Protein changes in human HaCaT keratinocytes after three days of high-irradiance blue light versus dark controls

HaCaT human keratinocytes were exposed to high-irradiance blue LED light on a 12 h light/12 h dark cycle for three days, or kept unexposed as a sham control, in low-serum medium without phenol red. Blue visible light can excite cellular flavins and porphyrins and so raise reactive oxygen species. Whole-cell proteomes were compared by label-free mass spectrometry.

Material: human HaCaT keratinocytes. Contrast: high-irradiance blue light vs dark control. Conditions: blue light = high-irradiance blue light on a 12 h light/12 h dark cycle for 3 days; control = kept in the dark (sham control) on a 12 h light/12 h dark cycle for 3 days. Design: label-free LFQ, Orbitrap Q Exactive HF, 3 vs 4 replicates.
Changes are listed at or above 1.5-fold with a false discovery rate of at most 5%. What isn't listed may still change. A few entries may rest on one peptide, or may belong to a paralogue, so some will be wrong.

Of 2230 proteins tested, 8 were higher and 17 lower in “blue light” than in “control”.

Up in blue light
• TXNRD1 Thioredoxin reductase 1, cytoplasmic: 31-fold, 3/3 agree, q=0.0003
• SSBP1 Single-stranded DNA-binding protein, mitochondrial: 3.4-fold, 2/2 agree, q=0.02
• TNC Tenascin: 2.8-fold, 2/2 agree, q=0.01
• PPIB Peptidyl-prolyl cis-trans isomerase B: 1.5-fold, 3/3 agree, q=0.01

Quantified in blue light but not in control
• B7Z4U9 Calpastatin: 3/3 replicates
• TMEM43 Transmembrane protein 43: 3/3 replicates
• CHMP2B Charged multivesicular body protein 2b: 3/3 replicates
• RUNX1 Runt-related transcription factor 1: 3/3 replicates

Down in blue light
• ZMAT2 Zinc finger matrin-type protein 2: 3.6-fold, 2/2 agree, q=0.05

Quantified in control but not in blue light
• PPM1B Protein phosphatase 1B: 4/4 replicates
• DERA Deoxyribose-phosphate aldolase: 4/4 replicates
• CTSH Pro-cathepsin H: 4/4 replicates
• GLG1 Golgi apparatus protein 1: 4/4 replicates
• MRRF Ribosome-recycling factor, mitochondrial: 4/4 replicates
• AGR2 Anterior gradient protein 2 homolog: 4/4 replicates
• COPZ1 Coatomer subunit zeta-1: 4/4 replicates
• WASF2 Actin-binding protein WASF2: 4/4 replicates
• TOM1L2 TOM1-like protein 2: 4/4 replicates
• HAGH Hydroxyacylglutathione hydrolase, mitochondrial: 4/4 replicates
• GSK3B Glycogen synthase kinase-3 beta: 4/4 replicates
• F3 Tissue factor: 4/4 replicates
• ILKAP Integrin-linked kinase-associated serine/threonine phosphatase 2C: 4/4 replicates
• PPP2R5A Serine/threonine-protein phosphatase 2A 56 kDa regulatory subunit alpha isoform: 4/4 replicates
• MAOA Amine oxidase [flavin-containing] A: 4/4 replicates
• NHSL3 NHS-like protein 3: 4/4 replicates

Thioredoxin reductase 1 (TXNRD1), a central enzyme of the thioredoxin antioxidant system, shows by far the largest increase, and tenascin C, an extracellular matrix protein linked to tissue injury and inflammation, is also raised. High-irradiance blue light lowered viability and caused G2/M arrest and mitochondrial damage in these cells, so some changes may reflect cell stress and death rather than a specific light signal.